Drosophila melanogaster CT24026 Alpha-galactosidase [Q7K127]

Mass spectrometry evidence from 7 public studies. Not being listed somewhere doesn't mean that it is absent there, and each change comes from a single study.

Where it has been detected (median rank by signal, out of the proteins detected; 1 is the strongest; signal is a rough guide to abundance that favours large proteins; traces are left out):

• head [rank 920 of 3800 (1 study)]
• prepupa [rank 1300 of 6900 (1 study)]
• larva [rank 1200 of 5100 (2 studies, 840 to 1500)]
• embryo [rank 900 of 1600 (1 study)]
• midgut [rank 1400 of 2400 (1 study)]
• testis [rank 2900 of 5700 (1 study)]

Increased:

• indirect flight muscles of adult Drosophila melanogaster; salm knockdown vs wild type: 2-fold (n=2)
• midguts of w1118 Drosophila melanogaster animals; 0 h RPF vs -4 h RPF: 1.6-fold (n=4)